# NCU11321, Ribosomal L1 domain-containing protein 1, Neurospora crassa

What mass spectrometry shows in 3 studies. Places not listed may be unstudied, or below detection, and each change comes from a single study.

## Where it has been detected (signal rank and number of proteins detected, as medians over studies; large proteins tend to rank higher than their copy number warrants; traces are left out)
- mycelium — rank 890 of 3600 (1 study)
- conidia — rank 920 of 3600 (1 study)
- cultured cells — rank 870 of 3200 (2 studies, 740 to 1000)